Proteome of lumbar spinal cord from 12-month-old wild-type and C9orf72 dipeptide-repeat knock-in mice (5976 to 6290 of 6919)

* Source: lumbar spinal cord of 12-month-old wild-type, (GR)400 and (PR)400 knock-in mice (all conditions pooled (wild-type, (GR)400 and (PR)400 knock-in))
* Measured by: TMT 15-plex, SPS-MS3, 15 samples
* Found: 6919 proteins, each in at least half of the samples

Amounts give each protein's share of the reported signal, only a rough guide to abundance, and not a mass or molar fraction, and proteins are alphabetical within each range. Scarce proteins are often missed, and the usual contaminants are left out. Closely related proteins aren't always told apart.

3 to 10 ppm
* Aar2
* Abi3
* Abl1
* Actn3
* Adcy1
* Aga
* Aldh1a7
* Alkbh5
* Amd1/Amd2
* Anapc2
* Ap5z1
* Arg1
* Ascc3
* Atg9a
* Atp23
* Atp6v1g1
* Atxn3
* Aurkaip1
* B3galt5
* B3galt6
* B3glct
* Bad
* Baiap2l1
* Bbs2
* Bbs4
* Bin3
* Brd2
* Brix1
* C1ql3/C1ql2
* Cacng3
* Camk2n1
* Camta1
* Casp3
* Casp8
* Cbln1
* Ccdc32
* Cd5l
* Cd93
* Cdk9
* Cdkal1
* Chchd5
* Chpt1
* Clmp
* Clptm1l
* Clvs2
* Cog2
* Col3a1
* Comp/Thbs4
* Cpsf2
* Cptp
* Creg2
* Crtc2
* Cx3cl1
* Cyp27a1
* Dbh
* Dcun1d4
* Ddx24
* Ddx39a
* Def6
* Dnajc15
* Dnajc17
* Dnlz
* Dph1
* Ecm1
* Edem3
* Eif4enif1
* Ephb6
* Ergic2
* Fads6
* Fam210b
* Fat3
* Fbxo10
* Fbxw5
* Fcgr2/Fcgr3
* Fetub
* Foxj3
* Frg1
* G6pc3
* Garem1
* Gdpd5
* Ggh
* Gna14
* Gne
* Gorasp1
* Gpc4
* Grik2
* Gtf2a2
* Hdac3
* Hddc3
* Hexd
* Hexim1
* Hfe
* Homer3
* Hoxb8
* Icam1
* Ift52
* Igsf9b
* Ikbip
* Il18
* Ints1
* Isy1
* Itga2
* Itih1
* Kansl1
* Kcnj11
* Kcnt1
* Kctd6
* Kctd9
* Kifc3
* Kirrel3
* Klhdc3
* Kpna4
* Kri1
* Ldb3
* Lrfn5
* Lsm14b
* Ly6c1/Ly6c2
* Lzts3
* Mal2
* Man1b1
* Maneal
* Map3k5
* Map3k9
* Max
* Mbl2
* Mettl3
* Mknk1
* Mpo
* Mre11
* Mrpl42
* Mrpl50
* Mrps12
* Msmo1
* Mtcl2
* Mtrf1l
* Myd88
* Myh3
* Myrf
* Nckap1l
* Nfkbib
* Ngfr
* Nmi
* Nr2c2
* Nrip3
* Ntng1
* Nudt16l1
* Nup37
* Nyap2
* Olfml3
* Olig1
* P4htm
* Pafah2
* Pag1
* Parg
* Pawr
* Pcnt
* Pdcd4
* Pid1
* Pipox
* Pkp1
* Plod3
* Pold3
* Porcn
* Ppp1r14b
* Ppp1r3e
* Ppp1r3g
* Prex2
* Prpf38b
* Psen1
* Ptdss1
* Pusl1
* Q80WR5 UPF0688 protein C1orf174 homolog
* Q8C5K5 Uncharacterized protein CXorf38 homolog
* Ramac
* Recql
* Retreg2
* Rgl2
* Rgn
* Rgs12
* Ring1
* Riox1
* Rnf157
* Rnf41
* Rngtt
* Ror2
* Saa4
* Sbno1
* Sdhaf1
* Sec61b
* Selenon
* Sft2d3
* Sgce
* Sgsm2
* Slc12a4
* Slc18a2
* Slc35e1
* Slc45a1
* Slc7a1
* Slit2
* Smg5
* Smpd3
* Snx29
* Stard4
* Steep1
* Sumo1
* Surf4
* Syt10
* Taf10
* Tap1
* Tbc1d14
* Tenm1
* Tenm3
* Tiam1
* Tlk2
* Tmbim1
* Tmem100
* Tmem266
* Tmem68
* Tmem87a
* Tnfaip3
* Tnrc6c
* Tp53rkb
* Tspyl1
* Ubl7
* Ubtd2/Ubtd1
* Ubxn2a
* Uprt
* Urgcp
* Usf1
* Vash1
* Vav2
* Vezt
* Vwa5b1
* Wwc2
* Xiap
* Zmym4
* Znf536
* Znf593
* Znf830

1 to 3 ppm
* Abca6
* Ablim3
* Adipor1
* Arhgef4
* Atf2
* Atg4c
* Atn1
* Bak1
* Bbs1
* Bcar3
* Cd2bp2
* Cd5
* Chrna4
* Cma1
* Cntnap5a
* Ctu1
* Def8
* Dock6
* Dtnb
* Ecd
* Efcab14
* Eml6
* Fem1b
* Fgd1
* Fig4
* Fuca1
* Fuca2
* Grk5
* Hk2
* Hpf1
* Ilrun
* Kctd3
* Khdrbs3
* Lyar
* Maco1
* Man2a1
* Map2k3
* Mcub
* Mettl14
* Mmgt1
* Morf4l2
* Mpped2
* Mrps14
* Nat9
* Ndor1
* Nelfcd
* Nme3
* Nudt8
* Paxx
* Plekhf2
* Psmb10
* Ptpn13
* Q3U595 Synaptic plasticity regulator PANTS
* Qpct
* Rassf8
* Rbm45
* Rcan1
* Sez6l
* Slc18a3
* Slc25a29
* Slit1
* St3gal3
* Stag1
* Strip2
* Sts
* Tle5
* Tm9sf3
* Tmed1
* Tmem151a
* Tnfaip8
* Trafd1
* Vps37b
* Wdtc1
* Xkr6
* Xrcc4
* Zc3h11a